# Trib3 (Tribbles homolog 3), Mus musculus

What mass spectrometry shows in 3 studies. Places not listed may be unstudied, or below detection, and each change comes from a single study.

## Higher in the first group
* mouse Hepa1-6 hepatoma cells | 6-AN/Cys@ZIF-8 (24 h) vs untreated | quantified only in 6-AN/Cys@ZIF-8 (n=4)

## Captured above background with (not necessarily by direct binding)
* TurboGFP-Trap pull-downs from mouse IBA brown pre-adipocyte cells with doxycycline-inducible tGFP constructs | TRIB3-tGFP pull-down vs tGFP alone | 1100-fold (n=3)

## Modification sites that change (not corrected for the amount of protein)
* S323 phosphorylation (Q8K4K2): quiescent primary lung fibroblasts from mice, grown to confluence in culture | 32 °C vs 37 °C, both in 350 mOsm/l medium | 2.8-fold lower (n=2)